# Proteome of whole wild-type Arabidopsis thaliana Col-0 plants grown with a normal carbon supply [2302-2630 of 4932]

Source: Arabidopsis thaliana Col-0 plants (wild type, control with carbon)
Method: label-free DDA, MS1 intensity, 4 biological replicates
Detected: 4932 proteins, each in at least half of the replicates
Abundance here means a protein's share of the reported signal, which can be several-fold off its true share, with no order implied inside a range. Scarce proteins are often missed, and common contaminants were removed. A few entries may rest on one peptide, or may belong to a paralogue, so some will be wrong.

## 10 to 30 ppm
Homoarginine-6-hydroxylase 2-ODD-C23.1 (2ODDC23.1) [Q84MB6]; Putative calcium-transporting ATPase 13, plasma membrane-type (ACA13) [Q9LIK7]; Acyl-CoA hydrolase 2 (ACH2) [F4HU51]; Alpha-galactosidase 1 (AGAL1) [Q9FT97]; Alanine--glyoxylate aminotransferase 2 homolog 2, mitochondrial (AGT3) [Q94AL9]; Histidine-containing phosphotransfer protein 2 (AHP2) [Q9ZNV8]; Aldo-keto reductase family 4 member C11 (AKR4C11) [Q9M338]; Annexin D4 (ANN4) [Q9ZVJ6]; Allene oxide cyclase 1, chloroplastic (AOC1) [Q9LS03].
Glucose-1-phosphate adenylyltransferase large subunit 2, chloroplastic (APL2) [P55230]; 5'-adenylylsulfate reductase 1, chloroplastic (APR1) [P92979]; ADP-ribosylation factor-like protein 8a (ARL8A) [Q8VY57]; Actin-related protein 4 (ARP4) [Q84M92]; Anthranilate synthase beta subunit 1, chloroplastic (ASB1) [Q42565]; Protein ASPARTIC PROTEASE IN GUARD CELL 1 (ASPG1) [Q9LS40]; Tropinone reductase homolog At1g07440 (At1g07440) [P0DKI3]; Arginine-glutamic acid dipeptide repeat protein (At1g09050) [AT1G09050]; 1-aminocyclopropane-1-carboxylate oxidase 3 (At1g12010) [O65378].
S1 domain-containing RBP (At1g12800) [AT1G12800]; (thale cress) hypothetical protein (At1g14710) [AT1G14710]; Coiled-coil domain-containing protein (At1g16210) [AT1G16210]; Alcohol dehydrogenase-like 1 (At1g22430) [Q9SK86]; CobW C-terminal domain-containing protein (At1g26520) [AT1G26520]; Probable methyltransferase PMT2 (At1g26850) [B9DFI7]; 50S ribosomal protein L34 (At1g29040) [AT1G29040]; SIT4 phosphatase-associated family protein (At1g30470) [AT1G30470]; CTP synthase 1 (At1g30820) [AT1G30820].
E3 ubiquitin-protein ligase (At1g33490) [AT1G33490]; Uncharacterized protein (At1g33810) [AT1G33810]; Uncharacterized protein At1g43690 (At1g43690) [AT1G43690]; AT1G49670.2; Trafficking protein particle complex subunit (At1g51160) [AT1G51160]; Probable LRR receptor-like serine/threonine-protein kinase At1g53430 (At1g53430) [C0LGG8]; FAD/NAD(P)-binding oxidoreductase family protein (At1g57770) [AT1G57770]; AT1G60000 protein (At1g60000) [AT1G60000]; Putative disease resistance protein At1g63350 (At1g63350) [Q9C8T9].
cytochrome c oxidase 19-1, Cytochrome c oxidase 19, A. THALIANA CYTOCHROME C OXIDASE 19-1 (At1g66590) [AT1G66590]; NAD(P)-binding Rossmann-fold superfamily protein (At1g66800) [AT1G66800]; Transducin family protein / WD-40 repeat family protein (At1g71840) [AT1G71840]; Subtilisin Propeptide-Like Inhibitor 1 (At1g71950) [AT1G71950]; Carboxyvinyl-carboxyphosphonate phosphorylmutase, chloroplastic (At1g77060) [O49290]; At1g77670 (At1g77670) [AT1G77670]; (thale cress) hypothetical protein (At1g78150) [AT1G78150]; NADH dehydrogenase [ubiquinone] iron-sulfur protein 8-A, mitochondrial (At1g79010) [Q42599]; Trafficking protein particle complex subunit 2 (At1g80500) [AT1G80500].
Expressed protein (At2g23120) [AT2G23120]; Probable small nuclear ribonucleoprotein G (At2g23930) [O82221]; PITH domain protein (DUF1000) (At2g25950) [AT2G25950]; Uncharacterized protein At2g35450 (At2g35450) [AT2G35450]; Radical SAM superfamily protein (At2g39670) [AT2G39670]; (thale cress) hypothetical protein (At2g41380) [AT2G41380]; Phospholipase A1-IIdelta (At2g42690) [Q9SJI7]; Endochitinase At2g43620 (At2g43620) [O22841]; Adenine nucleotide alpha hydrolases-like superfamily protein (At2g47710) [AT2G47710].
ARM repeat superfamily protein (At3g02710) [AT3G02710]; Hypoxia Responsive Universal Stress Protein 1 (At3g03270) [AT3G03270]; tetratricopeptide repeat 10 (At3g04710) [AT3G04710]; ATSIK (At3g08760) [AT3G08760]; Nuclear transport factor 2 (NTF2) family protein (At3g09250) [AT3G09250]; Peptide N-acetyl-beta-D-glucosaminyl asparaginase amidase A N-terminal domain-containing protein (At3g14920) [AT3G14920]; AT3g15090/K15M2_24 (At3g15090) [AT3G15090]; (thale cress) hypothetical protein (At3g15290) [AT3G15290]; Probable inactive nicotinamidase At3g16190 (At3g16190) [Q93Z51].
At3g17770 (At3g17770) [AT3G17770]; Mitochondrial single-stranded binding protein 2 (At3g18580) [AT3G18580]; Ribosome production factor 2 homolog (At3g23620) [Q9LUG5]; AT3g25550/MWL2_17 (At3g25545) [AT3G25545]; acid phosphatase (At3g44620) [AT3G44620]; Enoyl-[acyl-carrier-protein] reductase, mitochondrial (At3g45770) [Q8LCU7]; Uncharacterized protein At3g47070 (At3g47070) [AT3G47070]; EMBRYO DEFECTIVE 2423 (At3g48470) [AT3G48470]; DEFICIENT IN CUTIN FERULATE (AT3G48720.1).
soluble epoxide hydrolase (At3g51000) [AT3G51000]; Probable proteasome inhibitor (At3g53970) [Q9M330]; Uncharacterized protein At3g55240 (At3g55240) [AT3G55240]; leucine zipper-EF-hand-containing transmembrane protein 1 (AT3G59820.2); Phosphoglycerate mutase family protein (At3g60440) [AT3G60440]; Metal ion-binding protein (At3g62010) [AT3G62010]; Protein WHAT'S THIS FACTOR 1 homolog, chloroplastic (At4g01037) [A0MFS5]; Uncharacterized protein At4g02480 (At4g02480) [AT4G02480]; At4g05400 (At4g05400) [AT4G05400].
AT4G10750.1; Uncharacterized protein At4g13200, chloroplastic (At4g13200) [Q8LDV3]; RNA-binding (RRM/RBD/RNP motifs) family protein (At4g13860) [AT4G13860]; AT4G16060.1; Probable methyltransferase PMT14 (At4g18030) [Q94EJ6]; Ribosomal protein S24/S35 (At4g21460) [AT4G21460]; (thale cress) hypothetical protein (At4g24130) [AT4G24130]; Probable caffeoyl-CoA O-methyltransferase At4g26220 (At4g26220) [Q9C5D7]; Probable small nuclear ribonucleoprotein F (At4g30220) [Q9SUM2].
Relaxation of qH (At4g31530) [AT4G31530]; Probable diphthine methyl ester synthase (At4g31790) [O81769]; Uncharacterized protein (At4g32930) [AT4G32930]; Uncharacterized protein (At4g33120) [AT4G33120]; farnesol dehydrogenase (At4g33360) [AT4G33360]; Probable carbohydrate esterase At4g34215 (At4g34215) [Q8L9J9]; CDK5RAP1-like protein (At4g36390) [Q8H0V1]; PI-PLC X domain-containing protein At5g67130 (At4g36945) [AT4G36945]; Phosphoglycerate mutase family protein (At4g38370) [AT4G38370].
CALCIUM SENSOR (AT4G38810.2); CRM family member subfamily 4 (AT4G39040.1); At5g02050 (At5g02050) [AT5G02050]; Trafficking protein particle complex subunit (At5g02280) [AT5G02280]; Membrane magnesium transporter (At5g03345) [Q2HIM5]; FAD synthase (At5g03430) [AT5G03430]; Uncharacterized protein (At5g03660) [AT5G03660]; Acyl-CoA-binding domain-containing protein (At5g04420) [AT5G04420]; Uncharacterized protein At5g04885 (At5g04885) [AT5G04885].
AT5G05480.1; Chloroplast MraW-Like (At5g10910) [AT5G10910]; Regulator of chromosome condensation (RCC1) family protein (At5g11580) [AT5G11580]; alpha-glucosidase (AT5G11720.1); THUMP domain-containing protein (At5g12410) [AT5G12410]; Auxin-responsive GH3 family protein (At5g13360) [AT5G13360]; tRNA methyltransferase 61 (At5g14600) [AT5G14600]; WEB family protein At5g16730, chloroplastic (At5g16730) [Q9LFE4]; (thale cress) hypothetical protein (At5g19140) [AT5G19140].
Zinc finger ZPR1-type domain-containing protein (At5g22480) [AT5G22480]; Pre-rRNA-processing protein TSR2 (At5g27990) [AT5G27990]; AT5G35430.1; Eukaryotic translation initiation factor 3 subunit J (At5g37475) [AT5G37475]; Probable mitochondrial saccharopine dehydrogenase-like oxidoreductase At5g39410 (At5g39410) [Q8LGI2]; AT5G44020.1; Eukaryotic translation initiation factor 3 subunit D (At5g44320) [AT5G44320]; 2-oxoglutarate (2OG) and Fe(II)-dependent oxygenase superfamily protein (At5g48020) [AT5G48020]; Large ribosomal subunit protein bL9c (At5g53070) [AT5G53070].
Large ribosomal subunit protein uL30m (At5g55140) [AT5G55140]; (thale cress) hypothetical protein (At5g55530) [AT5G55530]; Uncharacterized protein (At5g64250) [AT5G64250]; At5g64430 (At5g64430) [AT5G64430]; AT5G64670.1; GTPase ERA-like, chloroplastic (At5g66470) [Q8VZ74]; Histone-lysine N-methyltransferase ATXR2 (ATXR2) [Q5PP37]; Serine/threonine protein phosphatase 2A regulatory subunit B''alpha (B''ALPHA) [Q9XGR4]; Beta-amylase 2, chloroplastic (BAM2) [O65258].
Beta carbonic anhydrase 5, chloroplastic (BCA5) [Q94CE3]; BEACH domain-containing protein C2 (BCHC2) [F4IG73]; Beta-galactosidase 3 (BGAL3) [Q9SCV9]; Brefeldin A-inhibited guanine nucleotide-exchange protein 2 (BIG2) [Q9LZX8]; Protein BREAST CANCER SUSCEPTIBILITY 2 homolog B (BRCA2B) [Q7Y1C4]; SNF1-related protein kinase regulatory subunit gamma-1-like (CBSCBS2) [Q9CAR3]; Protein CDI (CDI) [Q9XIP8]; Probable cellulose synthase A catalytic subunit 10 [UDP-forming] (CESA10) [Q9SKJ5]; Pre-mRNA cleavage factor Im 25 kDa subunit 2 (CFIS2) [Q8GXS3].
Chalcone synthase (CHS) [P13114]; Cation/H(+) antiporter 17 (CHX17) [Q9SUQ7]; Protein CIA1 (CIA1) [O80990]; Chaperone protein ClpD, chloroplastic (CLPD) [P42762]; Phosphopantetheine adenylyltransferase (COAD) [Q9ZPV8]; Cytochrome c oxidase subunit 6a, mitochondrial (COX6A) [Q9T070]; Calreticulin-3 (CRT3) [O04153]; Superoxide dismutase [Cu-Zn] 2, chloroplastic (CSD2) [O78310]; Protein CELLULOSE SYNTHASE INTERACTIVE 1 (CSI1) [F4IIM1].
Cold shock domain-containing protein 3 (CSP3) [Q94C69]; Protein CURVATURE THYLAKOID 1B, chloroplastic (CURT1B) [Q8LCA1]; Protein CutA, chloroplastic (CUTA) [P93009]; Probable carboxylesterase 4, mitochondrial (CXE4) [Q9FX93]; Cytochrome P450 97B3, chloroplastic (CYP97B3) [O23365]; Strigolactone esterase D14 (D14) [Q9SQR3]; DNA damage-binding protein 1b (DDB1B) [O49552]; Protease Do-like 1, chloroplastic (DEGP1) [O22609]; Protein DUF642 L-GALACTONO-1,4-LACTONE-RESPONSIVE GENE 1 (DGR1) [Q9SSB7].
Eukaryotic translation initiation factor 4E-1 (EIF4E1) [O23252]; Embryogenesis-like protein (EML) [Q9M9H3]; Early nodulin-like protein 13 (ENODL13) [Q8LC95]; Early nodulin-like protein 19 (ENODL19) [Q9STZ8]; Bystin (ENP1) [Q8RWS4]; Protein EARLY RESPONSIVE TO DEHYDRATION 15 (ERD15) [Q39096]; DnaJ protein ERDJ2A (ERDJ2A) [Q0WT48]; Oxaloacetate tautomerase FAHD1, mitochondrial (FAHD1) [Q93ZE5]; Formin-like protein 2 (FH2) [O22824].
Peptidyl-prolyl cis-trans isomerase FKBP19, chloroplastic (FKBP19) [Q9LYR5]; 6-phosphofructo-2-kinase/fructose-2,6-bisphosphatase (FKFBP) [Q9MB58]; Flowering locus K homology domain (FLK) [Q9SR13]; Fructokinase-like 1, chloroplastic (FLN1) [Q9M394]; Probable flavonol synthase 5 (FLS5) [Q9FFQ4]; Dihydroneopterin aldolase 2 (FOLB2) [Q9FM54]; Glucose-6-phosphate 1-dehydrogenase 3, chloroplastic (G6PD3) [Q8L743]; AP-1 complex subunit gamma-1 (GAMMA-ADR) [Q84K16]; Gibberellin-regulated protein 14 (GASA14) [Q9LFR3].
Glutamyl-tRNA(Gln) amidotransferase subunit C, chloroplastic/mitochondrial (GATC) [F4JV80]; Guanine nucleotide-binding protein subunit beta (GB1) [P49177]; Glycerophosphodiester phosphodiesterase GDPD5 (GDPD5) [Q9C907]; ATPase GET3B (GET3B) [A1L4Y1]; Heterodimeric geranylgeranyl pyrophosphate synthase large subunit 1, chloroplastic (GGPPS1) [P34802]; Heterodimeric geranylgeranyl pyrophosphate synthase small subunit, chloroplastic (GGR) [Q39108]; Golgi SNAP receptor complex member 1-2 (GOS12) [O22151]; Glutathione S-transferase U7 (GSTU7) [Q9ZW24]; Protein HIGH ARSENIC CONTENT 1, mitochondrial (HAC1) [Q8RUD6].
Elongator complex protein 3 (HAG3) [Q93ZR1]; Zinc finger BED domain-containing protein DAYSLEEPER (HAT) [Q9M2N5]; Histone deacetylase HDT2 (HDT2) [Q56WH4]; Protein HHL1, chloroplastic (HHL1) [Q8LDL0]; 1-(5-phosphoribosyl)-5-[(5-phosphoribosylamino)methylideneamino] imidazole-4-carboxamide isomerase HISN3, chloroplastic (HISN3) [O82782]; Bifunctional phosphatase IMPL2, chloroplastic (HISN7) [Q6NPM8]; Protein HLB1 (HLB1) [Q9FHY8]; Hsp70-Hsp90 organizing protein 3 (HOP3) [Q9STH1]; Translation initiation factor IF3-2, chloroplastic (IF3-2) [O82234].
Importin subunit alpha-6 (IMPA6) [Q9FWY7]; tRNA dimethylallyltransferase 9 (IPT9) [Q9C5J6]; Jacalin-related lectin 11 (JAL11) [Q5XF82]; Lysine-specific demethylase JMJ30 (JMJ30) [Q8RWR1]; 3-ketoacyl-CoA thiolase 5, peroxisomal (KAT5) [Q570C8]; Kinesin-like protein KIN-12C (KIN12C) [Q27IK7]; Stress-induced protein KIN2 (KIN2) [P31169]; Kunitz trypsin inhibitor 1 (KTI1) [Q39091]; Kunitz trypsin inhibitor 5 (KTI5) [Q9LMU2].
Heterogeneous nuclear ribonucleoprotein Q (LIF2) [Q9ASP6]; Cytokinin riboside 5'-monophosphate phosphoribohydrolase LOG8 (LOG8) [Q84MC2]; Leucine-rich repeat extensin-like protein 3 (LRX3) [Q9T0K5]; LysM domain-containing GPI-anchored protein 1 (LYM1) [Q93ZH0]; LysM domain-containing GPI-anchored protein 2 (LYM2) [O23006]; Monodehydroascorbate reductase 4, peroxisomal (MDAR4) [Q9LK94]; Protein GET4 (MDC12.19) [Q6GKV1]; Methylesterase 7 (MES7) [O80472]; Multiple organellar RNA editing factor 2, chloroplastic (MORF2) [O22793].
Multiple organellar RNA editing factor 9, chloroplastic (MORF9) [Q9LPZ1]; Protein MODIFIER OF SNC1 11 (MOS11) [Q9LZ08]; Mitogen-activated protein kinase 6 (MPK6) [Q39026]; Probable mitochondrial-processing peptidase subunit alpha-2, chloroplastic/mitochondrial (MPPalpha2) [O04308]; WD-40 repeat-containing protein MSI4 (MSI4) [O22607]; Peptide methionine sulfoxide reductase B3 (MSRB3) [Q9M0Z6]; Peptide methionine sulfoxide reductase B9 (MSRB9) [Q84JT6]; Transcription termination factor MTERF4, chloroplastic (MTERF4) [Q9ZT96]; Protein NCA1 (NCA1) [Q9M2V1].
NAD(P)H-quinone oxidoreductase subunit J, chloroplastic (ndhJ) [P56754]; Small ribosomal subunit protein mS77 (rPPR2) (NFD5) [Q8LEZ4]; NDR1/HIN1-like protein 3 (NHL3) [Q9FNH6]; DNA-directed RNA polymerases II, IV and V subunit 8B (NRPB8B) [Q9M1A8]; Nudix hydrolase 23, chloroplastic (NUDT23) [P93740]; Nudix hydrolase 7 (NUDT7) [Q9SU14]; GTP-binding protein OBGC, chloroplastic (OBGL) [Q8L7L0]; Oxysterol-binding protein-related protein 3B (ORP3B) [Q9SR33]; Dolichyl-diphosphooligosaccharide--protein glycosyltransferase subunit 1B (OST1B) [Q9ZUA0].
Prolyl 4-hydroxylase 2 (P4H2) [F4JAU3]; Prolyl 4-hydroxylase 5 (P4H5) [Q24JN5]; Protein PALE CRESS, chloroplastic (PAC) [Q39089]; Phenylalanine ammonia-lyase 2 (PAL2) [P45724]; Phenylalanine ammonia-lyase 4 (PAL4) [Q9SS45]; Probable plastid-lipid-associated protein 9, chloroplastic (PAP9) [Q9M2P7]; Proliferating cell nuclear antigen 2 (PCNA2) [Q9ZW35]; Pyruvate decarboxylase 1 (PDC1) [O82647]; Pyruvate dehydrogenase E1 component subunit beta-2, chloroplastic (PDH-E1 BETA) [Q9C6Z3].
Protein disulfide isomerase-like 1-6 (PDIL1-6) [Q66GQ3]; Protein disulfide-isomerase 2-3 (PDIL2-3) [O48773]; Peroxidase 12 (PER12) [Q96520]; Peroxisomal membrane protein 11D (PEX11D) [O80845]; Peroxisomal membrane protein PEX14 (PEX14) [Q9FXT6]; Prefoldin subunit 1 (PFD1) [Q94AF7]; Prefoldin subunit 3 (PFD3) [P57741]; Prefoldin subunit 4 (PFD4) [Q9M4B5]; Prefoldin subunit 6 (PFD6) [Q2HIK4].
ATP-dependent 6-phosphofructokinase 1 (PFK1) [Q9M0F9]; D-3-phosphoglycerate dehydrogenase 2, chloroplastic (PGDH2) [O04130]; Phosphoglycolate phosphatase 2 (PGLP2) [Q8GWU0]; Phytochrome B (PHYB) [P14713]; Patatin-like protein 1 (PLP1) [O23179]; Protein PLASTID MOVEMENT IMPAIRED 1 (PMI1) [Q9C8E6]; Serine/threonine-protein phosphatase PP2A-2 catalytic subunit (PP2A2) [Q07098]; PsbP domain-containing protein 4, chloroplastic (PPD4) [O49292]; PsbP domain-containing protein 6, chloroplastic (PPD6) [Q9LXX5].
Pyridoxine/pyridoxamine 5'-phosphate oxidase 1, chloroplastic (PPOX1) [Q9LTX3]; Phosphoenolpyruvate/phosphate translocator 1, chloroplastic (PPT1) [Q8RXN3]; Proteinaceous RNase P 3 (PRORP3) [F4JKB6]; Pre-mRNA-processing factor 19 homolog 1 (PRP19A) [Q94BR4]; Protein PLASTID TRANSCRIPTIONALLY ACTIVE 10 (PTAC10) [F4JF21]; Protein PLASTID TRANSCRIPTIONALLY ACTIVE 16, chloroplastic (PTAC16) [Q9STF2]; Protein disulfide isomerase pTAC5, chloroplastic (PTAC5) [A1A6M1]; Phosphatidylinositol 3,4,5-trisphosphate 3-phosphatase and protein-tyrosine-phosphatase PTEN2A (PTEN2A) [Q9LT75]; Cytochrome b-c1 complex subunit 6-1, mitochondrial (QCR6-1) [Q0WWE3].
GPN-loop GTPase QQT2 (QQT2) [Q8W586]; Ras-related protein RABD2b (RABD2B) [Q9FPJ4]; DNA repair RAD52-like protein 2, chloroplastic (RAD52-2) [Q9FIJ4]; Glycine-rich RNA-binding protein 4, mitochondrial (RBG4) [Q9LIS2]; NEDD8-conjugating enzyme Ubc12 (RCE1) [Q9SDY5]; Probable cysteine protease RD21C (RD21C) [Q9LT78]; DEAD-box ATP-dependent RNA helicase 50 (RH50) [Q8GUG7]; Probable inactive receptor kinase RLK902 (RLK902) [Q9LVI6]; Replication protein A 32 kDa subunit A (RPA2A) [Q9ZQ19].
Large ribosomal subunit protein eL39z/eL39x (RPL39A) [P51424]; Large ribosomal subunit protein eL39y (RPL39B) [Q8L8W6]; Large ribosomal subunit protein P3z (RPP3A) [Q9SVZ6]; Small ribosomal subunit protein uS17y (RPS11B) [O65569]; Small ribosomal subunit protein uS8my (RPS15AE) [Q9M0E0]; Small COPII coat GTPase SAR1B (SAR1B) [Q01474]; Serine carboxypeptidase-like 11 (SCPL11) [Q2V465]; Serine carboxypeptidase-like 48 (SCPL48) [Q56WF8]; Succinate dehydrogenase [ubiquinone] iron-sulfur subunit 1, mitochondrial (SDH2-1) [Q8LBZ7].
Succinate dehydrogenase subunit 7A, mitochondrial (SDH7A) [Q9C5E8]; Protein transport protein SEC23 E (SEC23E) [Q9LUG1]; SKP1-like protein 1B (SKP1B) [Q9FHW7]; Small nuclear ribonucleoprotein SmD3b (SMD3B) [Q9LM92]; Sorting nexin 1 (SNX1) [Q9FG38]; Probable sucrose-phosphatase 3b (SPP3B) [Q93XN8]; Solanesyl diphosphate synthase 3, chloroplastic/mitochondrial (SPS3) [Q5HZ00]; Serine/threonine-protein kinase SRK2A (SRK2A) [P43291]; Signal recognition particle 14 kDa protein (SRP14) [O04421].
Protein STRICTOSIDINE SYNTHASE-LIKE 8 (SSL8) [Q9M1J7]; Dolichyl-diphosphooligosaccharide--protein glycosyltransferase subunit STT3A (STT3A) [Q93ZY3]; Asparagine--tRNA ligase, cytoplasmic 3 (SYNC3) [Q9SSK1]; TPR repeat-containing thioredoxin TDX (TDX) [Q8VWG7]; Tubulin-folding cofactor A (TFCA) [O04350]; Protein TIC 214 (TIC214) [P56785]; Chloroplastic import inner membrane translocase subunit TIM22-2 (TIM22-2) [Q94EH2]; TIP41-like protein (TIP41L) [Q8VXY4]; Receptor-like kinase TMK3 (TMK3) [Q9SIT1].
Translocase of chloroplast 34, chloroplastic (TOC34) [Q38906]; Mitochondrial import receptor subunit TOM20-2 (TOM20-2) [P82873]; Serine/threonine-protein phosphatase PP1 isozyme 8 (TOPP8) [O82734]; tRNA (carboxymethyluridine(34)-5-O)-methyltransferase (TRM9) [Q94A09]; Tryptophan synthase alpha chain (TRPA1) [O22765]; tRNase Z TRZ2, chloroplastic (TRZ2) [Q8L633]; Uric acid degradation bifunctional protein TTL (TTL) [Q9LVM5]; U2 small nuclear ribonucleoprotein A' (U2A') [P43333]; Ubiquitin-conjugating enzyme E2 1 (UBC1) [P25865].
Ubiquitin-conjugating enzyme E2 7 (UBC7) [Q42540]; Ubiquitin-conjugating enzyme E2 variant 1B (UEV1B) [Q9CAB6]; UDP-glycosyltransferase 71C2 (UGT71C2) [O82382]; UDP-glycosyltransferase 76C2 (UGT76C2) [Q9FIA0]; Flavonol 3-O-glucosyltransferase (UGT78D2) [Q9LFJ8]; E3 ubiquitin-protein ligase UPL1 (UPL1) [Q8GY23]; UDP-glucuronic acid decarboxylase 4 (UXS4) [Q8S8T4]; Vesicle-associated membrane protein 721 (VAMP721) [Q9ZTW3]; Inositol hexakisphosphate and diphosphoinositol-pentakisphosphate kinase VIP1 (VIP1) [F4J8C6].
Vacuolar sorting protein 18 (VPS18) [F4IDS7]; Vacuolar protein sorting-associated protein 9A (VPS9A) [Q9LT31]; Xyloglucan endotransglucosylase/hydrolase protein 4 (XTH4) [Q39099]; Xyloglucan endotransglucosylase/hydrolase protein 9 (XTH9) [Q8LDW9]; YlmG homolog protein 1-1, chloroplastic (YLMG1-1) [Q9SRS3].